== Ig kappa chain V-V region MOPC 173 (P01643), Mus musculus ==

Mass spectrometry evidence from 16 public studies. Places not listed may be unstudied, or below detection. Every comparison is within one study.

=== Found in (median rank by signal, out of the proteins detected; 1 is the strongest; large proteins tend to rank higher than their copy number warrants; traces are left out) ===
- ascites — no. 170 of 1500 (2 studies, 160 to 190)
- blood plasma — no. 190 of 470 (6 studies, 150 to 440)
- blood serum — no. 360 of 600 (2 studies, 190 to 540)
- brown adipose tissue — no. 3600 of 5300 (2 studies, 3100 to 4200)

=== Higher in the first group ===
- pancreas of mice; cerulein-induced acute pancreatitis vs sham: 2× (n=6)
- back skin of adult mice; imiquimod with vehicle gel vs vehicle gel only: quantified only in IMQ + vehicle (n=6)

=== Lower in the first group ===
- cerebrospinal fluid of 3-month-old C57BL/6J mice; pexidartinib (PLX3397) microglia depletion vs untreated control: 2.2× (n=9)
- NP-40 soluble fraction of left ventricles of 14-17 week old mice; Rbm20 R636Q knock-in vs wild type: 1.5× (n=6)
- primary hepatocytes isolated from liver of adult male C57BL/6NTac mice and 2D-cultured vs liver of adult male C57BL/6NTac mice; 24 h 2D culture of primary hepatocytes vs whole liver: quantified only in Liver (n=8)